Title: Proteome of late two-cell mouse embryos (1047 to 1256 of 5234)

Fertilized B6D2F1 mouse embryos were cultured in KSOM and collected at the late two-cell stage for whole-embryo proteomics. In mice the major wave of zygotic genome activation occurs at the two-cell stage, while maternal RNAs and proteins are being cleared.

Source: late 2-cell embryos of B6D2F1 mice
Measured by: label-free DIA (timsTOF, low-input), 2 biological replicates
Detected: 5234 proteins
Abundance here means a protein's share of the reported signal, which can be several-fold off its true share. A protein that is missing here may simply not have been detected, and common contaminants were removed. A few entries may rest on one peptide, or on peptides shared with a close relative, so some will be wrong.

AP2-associated protein kinase 1 (Aak1) [130 ppm]
Heterogeneous nuclear ribonucleoprotein U-like protein 2 (Hnrnpul2) [130 ppm]
Protein CIP2A (Cip2a) [130 ppm]
Microtubule-associated protein 1 light chain 3 alpha (Map1lc3a) [130 ppm]
Ubiquitin-conjugating enzyme E2 variant 2 (Ube2v2) [130 ppm]
Cytochrome c oxidase subunit 1 (Mtco1) [130 ppm]
BAR/IMD domain-containing adapter protein 2-like 1 (Baiap2l1) [130 ppm]
Iron-sulfur clusters transporter ABCB7, mitochondrial (Abcb7) [130 ppm]
Calpain-1 catalytic subunit (Capn1) [130 ppm]
ADP-ribosylation factor-like protein 8A (Arl8a) [130 ppm]
MICOS complex subunit Mic27 (Apool) [130 ppm]
Protein transport protein Sec61 subunit alpha isoform 1 (Sec61a1) [130 ppm]
Large ribosomal subunit protein eL20 (Rpl18a) [120 ppm]
Peptidyl-prolyl cis-trans isomerase D (Ppid) [120 ppm]
2-amino-3-ketobutyrate coenzyme A ligase, mitochondrial (Gcat) [120 ppm]
26S proteasome regulatory subunit 10B (Psmc6) [120 ppm]
Eukaryotic translation initiation factor 3 subunit L (Eif3l) [120 ppm]
BolA-like protein 2 (Bola2) [120 ppm]
Coiled-coil-helix-coiled-coil-helix domain-containing protein 2 (Chchd2) [120 ppm]
Charged multivesicular body protein 2b (Chmp2b) [120 ppm]
Oligoribonuclease, mitochondrial (Rexo2) [120 ppm]
Bifunctional purine biosynthesis protein ATIC (Atic) [120 ppm]
Serine hydroxymethyltransferase, mitochondrial (Shmt2) [120 ppm]
Phosphoribosylformylglycinamidine synthase (Pfas) [120 ppm]
TAR DNA-binding protein 43 (Tardbp) [120 ppm]
NADH dehydrogenase [ubiquinone] 1 beta subcomplex subunit 5, mitochondrial (Ndufb5) [120 ppm]
Transmembrane protein 135 (Tmem135) [120 ppm]
Inositol hexakisphosphate and diphosphoinositol-pentakisphosphate kinase 2 (Ppip5k2) [120 ppm]
Protein sel-1 homolog 1 (Sel1l) [120 ppm]
Actin nucleation-promoting factor WASL (Wasl) [120 ppm]
NADH dehydrogenase [ubiquinone] iron-sulfur protein 3, mitochondrial (Ndufs3) [120 ppm]
N-acetylglucosamine-6-phosphate deacetylase (Amdhd2) [120 ppm]
Phosphatidylinositol 3-kinase catalytic subunit type 3 (Pik3c3) [120 ppm]
NEDD4 family-interacting protein 2 (Ndfip2) [120 ppm]
Synaptotagmin-like protein 4 (Sytl4) [120 ppm]
Proteasome subunit beta type-7 (Psmb7) [120 ppm]
Pyruvate dehydrogenase protein X component, mitochondrial (Pdhx) [120 ppm]
NPC intracellular cholesterol transporter 1 (Npc1) [120 ppm]
Unconventional myosin-XVIIIa (Myo18a) [120 ppm]
Leucine-rich repeat-containing protein 40 (Lrrc40) [120 ppm]
U6 snRNA-associated Sm-like protein LSm1 (Lsm1) [120 ppm]
Nascent polypeptide-associated complex subunit alpha, muscle-specific form (Naca) [120 ppm]
Ras-related C3 botulinum toxin substrate 3 (Rac3) [120 ppm]
Mitochondrial fission 1 protein (Fis1) [120 ppm]
Geranylgeranyl transferase type-2 subunit alpha (Rabggta) [120 ppm]
Slit homolog 2 protein (Slit2) [120 ppm]
Guanine nucleotide-binding protein G(i) subunit alpha-3 (Gnai3) [120 ppm]
Fermitin family homolog 2 (Fermt2) [120 ppm]
Charged multivesicular body protein 1a (Chmp1a) [120 ppm]
Mitochondrial import receptor subunit TOM70 (Tomm70) [120 ppm]
Hsp70-binding protein 1 (Hspbp1) [120 ppm]
Sodium/potassium-transporting ATPase subunit beta-3 (Atp1b3) [120 ppm]
Transcription initiation factor TFIID subunit 7 (Taf7) [120 ppm]
Splicing factor 3B subunit 3 (Sf3b3) [120 ppm]
Succinate--CoA ligase [ADP/GDP-forming] subunit alpha, mitochondrial (Suclg1) [120 ppm]
Nuclear pore complex protein Nup214 (Nup214) [120 ppm]
Astacin-like metalloendopeptidase (Astl) [120 ppm]
Small ribosomal subunit protein uS15 (Rps13) [120 ppm]
Transcription elongation factor A protein 1 (Tcea1) [120 ppm]
Serine/arginine-rich splicing factor 1 (Srsf1) [120 ppm]
UDP-N-acetylglucosamine--peptide N-acetylglucosaminyltransferase 110 kDa subunit (Ogt) [120 ppm]
AP-1 complex subunit gamma-1 (Ap1g1) [120 ppm]
Phosphatidate cytidylyltransferase, mitochondrial (Tamm41) [120 ppm]
Putative adenosylhomocysteinase 3 (Ahcyl2) [120 ppm]
Eukaryotic translation initiation factor 3 subunit B (Eif3b) [120 ppm]
Delta(14)-sterol reductase LBR (Lbr) [120 ppm]
Zinc finger CCCH domain-containing protein 6 (Zc3h6) [120 ppm]
Cytochrome b-c1 complex subunit 8 (Uqcrq) [120 ppm]
Disintegrin and metalloproteinase domain-containing protein 10 (Adam10) [120 ppm]
Eukaryotic translation initiation factor 4 gamma 1 (Eif4g1) [120 ppm]
Ubiquitin-conjugating enzyme E2 H (Ube2h) [120 ppm]
Protein transport protein Sec23A (Sec23a) [120 ppm]
Large ribosomal subunit protein uL14 (Rpl23) [120 ppm]
Coatomer subunit epsilon (Cope) [120 ppm]
Crk-like protein (Crkl) [120 ppm]
Serine/threonine-protein phosphatase 6 catalytic subunit (Ppp6c) [120 ppm]
UBX domain-containing protein 1 (Ubxn1) [120 ppm]
E3 ubiquitin-protein ligase TRIP12 (Trip12) [120 ppm]
Microtubule-associated protein 1 light chain 3 beta (Map1lc3b) [120 ppm]
Protein unc-79 homolog (Unc79) [120 ppm]
Iron-responsive element-binding protein 2 (Ireb2) [120 ppm]
NAD-dependent protein deacylase sirtuin-5, mitochondrial (Sirt5) [120 ppm]
Microtubule-associated tumor suppressor 1 homolog (Mtus1) [120 ppm]
Far upstream element-binding protein 1 (Fubp1) [120 ppm]
Ras-related protein Rab-4A (Rab4a) [120 ppm]
Mitochondrial carrier homolog 1 (Mtch1) [120 ppm]
Ubiquitin-conjugating enzyme E2 L3 (Ube2l3) [120 ppm]
Type-1 angiotensin II receptor B (Agtr1b) [120 ppm]
CDP-diacylglycerol--inositol 3-phosphatidyltransferase (Cdipt) [120 ppm]
Translin-associated protein X (Tsnax) [120 ppm]
Alpha-actinin-3 (Actn3) [110 ppm]
Importin subunit alpha-3 (Kpna4) [110 ppm]
Calpain-7 (Capn7) [110 ppm]
ATP-binding cassette sub-family E member 1 (Abce1) [110 ppm]
Reactive oxygen species modulator 1 (Romo1) [110 ppm]
F-box and leucine-rich protein 22 (Fbxl22) [110 ppm]
Ras-related protein Rab-38 (Rab38) [110 ppm]
Interferon-induced transmembrane protein 3 (Ifitm3) [110 ppm]
Prenylcysteine oxidase 1 (Pcyox1) [110 ppm]
Glutathione S-transferase omega-1 (Gsto1) [110 ppm]
Threonine synthase-like 1 (Thnsl1) [110 ppm]
Mitochondrial dynamics protein MID51 (Mief1) [110 ppm]
UTP--glucose-1-phosphate uridylyltransferase (Ugp2) [110 ppm]
Tropomyosin alpha-1 chain (Tpm1) [110 ppm]
ADP-ribosylation factor 6 (Arf6) [110 ppm]
Protein NipSnap homolog 1 (Nipsnap1) [110 ppm]
Clathrin light chain B (Cltb) [110 ppm]
Phenylalanine--tRNA ligase, mitochondrial (Fars2) [110 ppm]
Copine-3 (Cpne3) [110 ppm]
Thymidylate synthase (Tyms) [110 ppm]
Large ribosomal subunit protein eL21 (Rpl21) [110 ppm]
Uridine phosphorylase 1 (Upp1) [110 ppm]
Inosine-5'-monophosphate dehydrogenase 1 (Impdh1) [110 ppm]
Protein SEC13 homolog (Sec13) [110 ppm]
Myotubularin-related protein 9 (Mtmr9) [110 ppm]
Endoplasmic reticulum junction formation protein lunapark (Lnpk) [110 ppm]
Ubiquitin carboxyl-terminal hydrolase 47 (Usp47) [110 ppm]
Large ribosomal subunit protein mL40 (Mrpl40) [110 ppm]
Small ribosomal subunit protein eS21 (Rps21) [110 ppm]
Cytohesin-2 (Cyth2) [110 ppm]
Serine/threonine-protein kinase mTOR (Mtor) [110 ppm]
Electron transfer flavoprotein subunit beta (Etfb) [110 ppm]
Charged multivesicular body protein 2a (Chmp2a) [110 ppm]
Probable ATP-dependent RNA helicase DDX17 (Ddx17) [110 ppm]
Voltage-gated monoatomic cation channel TMEM109 (Tmem109) [110 ppm]
[Pyruvate dehydrogenase (acetyl-transferring)] kinase isozyme 3, mitochondrial (Pdk3) [110 ppm]
Ubiquitin carboxyl-terminal hydrolase isozyme L3 (Uchl3) [110 ppm]
Histone H1.1 (H1-1) [110 ppm]
Translation initiation factor eIF2B subunit epsilon (Eif2b5) [110 ppm]
Heterogeneous nuclear ribonucleoprotein F (Hnrnpf) [110 ppm]
Large ribosomal subunit protein uL24 (Rpl26) [110 ppm]
Golgi resident protein GCP60 (Acbd3) [110 ppm]
Phosphatidylinositol 5-phosphate 4-kinase type-2 gamma (Pip4k2c) [110 ppm]
Kinesin-like protein KIF9 (Kif9) [110 ppm]
Guanine nucleotide-binding protein subunit beta-4 (Gnb4) [110 ppm]
Ras-related protein Rab-8A (Rab8a) [110 ppm]
TBC1 domain family member 1 (Tbc1d1) [110 ppm]
14 kDa phosphohistidine phosphatase (Phpt1) [110 ppm]
Protein FAM98A (Fam98a) [110 ppm]
FMR1-interacting protein NUFIP2 (Nufip2) [110 ppm]
Small ribosomal subunit protein uS12 (Rps23) [110 ppm]
S-methyl-5'-thioadenosine phosphorylase (Mtap) [110 ppm]
Methionine synthase (Mtr) [110 ppm]
Dimethyladenosine transferase 1, mitochondrial (Tfb1m) [110 ppm]
Rap1 GTPase-GDP dissociation stimulator 1 (Rap1gds1) [110 ppm]
Protein DOP1B (Dop1b) [110 ppm]
NADH dehydrogenase [ubiquinone] flavoprotein 1, mitochondrial (Ndufv1) [110 ppm]
Cysteine desulfurase (Nfs1) [110 ppm]
Dol-P-Glc:Glc(2)Man(9)GlcNAc(2)-PP-Dol alpha-1,2-glucosyltransferase (Alg10b) [110 ppm]
Polyribonucleotide nucleotidyltransferase 1, mitochondrial (Pnpt1) [110 ppm]
Selenocysteine-specific elongation factor (Eefsec) [110 ppm]
Centromere-associated protein E (Cenpe) [110 ppm]
Glutamine synthetase (Glul) [110 ppm]
Ankyrin repeat, SAM and basic leucine zipper domain-containing protein 1 (Asz1) [110 ppm]
Serine-threonine kinase receptor-associated protein (Strap) [110 ppm]
Succinate dehydrogenase [ubiquinone] flavoprotein subunit, mitochondrial (Sdha) [110 ppm]
Large ribosomal subunit protein uL6 (Rpl9) [110 ppm]
ATP-binding cassette sub-family D member 3 (Abcd3) [110 ppm]
Unconventional myosin-X (Myo10) [110 ppm]
LHFPL tetraspan subfamily member 2 protein (Lhfpl2) [110 ppm]
S-adenosylmethionine synthase isoform type-2 (Mat2a) [110 ppm]
Keratin, type II cytoskeletal 8 (Krt8) [110 ppm]
DNA-directed RNA polymerase II subunit RPB1 (Polr2a) [110 ppm]
Importin-9 (Ipo9) [110 ppm]
Large ribosomal subunit protein eL24 (Rpl24) [110 ppm]
Tissue-type plasminogen activator (Plat) [110 ppm]
Transmembrane emp24 domain-containing protein 5 (Tmed5) [110 ppm]
Apoptosis inhibitor 5 (Api5) [110 ppm]
Phosphomannomutase 1 (Pmm1) [110 ppm]
B box and SPRY domain-containing protein (Bspry) [110 ppm]
RNA 3'-terminal phosphate cyclase (RtcA) [110 ppm]
CXXC motif containing zinc binding protein (Czib) [110 ppm]
Exocyst complex component 1 (Exoc1) [110 ppm]
Glutamine--fructose-6-phosphate aminotransferase [isomerizing] 1 (Gfpt1) [110 ppm]
Bridging integrator 2 (Bin2) [110 ppm]
Aldo-keto reductase family 1 member B7 (Akr1b7) [110 ppm]
Spectrin beta chain, non-erythrocytic 1 (Sptbn1) [110 ppm]
Focadhesin (Focad) [110 ppm]
Eukaryotic peptide chain release factor GTP-binding subunit ERF3A (Gspt1) [110 ppm]
Heterogeneous nuclear ribonucleoprotein D0 (Hnrnpd) [110 ppm]
Ubiquitin carboxyl-terminal hydrolase isozyme L5 (Uchl5) [110 ppm]
Misshapen-like kinase 1 (Mink1) [110 ppm]
Serine/threonine-protein phosphatase 6 regulatory subunit 1 (Ppp6r1) [110 ppm]
Merlin (Nf2) [110 ppm]
Lipolysis-stimulated lipoprotein receptor (Lsr) [110 ppm]
IST1 homolog (Ist1) [110 ppm]
Eukaryotic translation initiation factor 3 subunit J-A (Eif3j1) [110 ppm]
GPI-anchor transamidase component GPAA1 (Gpaa1) [100 ppm]
Isovaleryl-CoA dehydrogenase, mitochondrial (Ivd) [100 ppm]
Huntingtin-interacting protein 1-related protein (Hip1r) [100 ppm]
Lysine--tRNA ligase (Kars1) [100 ppm]
Galactokinase (Galk1) [100 ppm]
Secretory carrier-associated membrane protein 4 (Scamp4) [100 ppm]
NADH dehydrogenase [ubiquinone] 1 beta subcomplex subunit 4 (Ndufb4) [100 ppm]
Transmembrane protein 126A (Tmem126a) [100 ppm]
Ras GTPase-activating-like protein IQGAP2 (Iqgap2) [100 ppm]
SCY1-like protein 2 (Scyl2) [100 ppm]
Proteasome subunit beta type-3 (Psmb3) [100 ppm]
Succinyl-CoA:3-ketoacid coenzyme A transferase 1, mitochondrial (Oxct1) [100 ppm]
Eukaryotic translation initiation factor 4E type 1B (Eif4e1b) [100 ppm]
Centrosomal protein of 55 kDa (Cep55) [100 ppm]
Isoamyl acetate-hydrolyzing esterase 1 homolog (Iah1) [100 ppm]
Vesicle-trafficking protein SEC22a (Sec22a) [100 ppm]
Importin-7 (Ipo7) [100 ppm]
Nuclear transport factor 2 (Nutf2) [100 ppm]
Heme oxygenase 2 (Hmox2) [100 ppm]
Protein SET (Set) [100 ppm]
Lipoamide acyltransferase component of branched-chain alpha-keto acid dehydrogenase complex, mitochondrial (Dbt) [100 ppm]
Versican core protein (Vcan) [100 ppm]
Clathrin interactor 1 (Clint1) [100 ppm]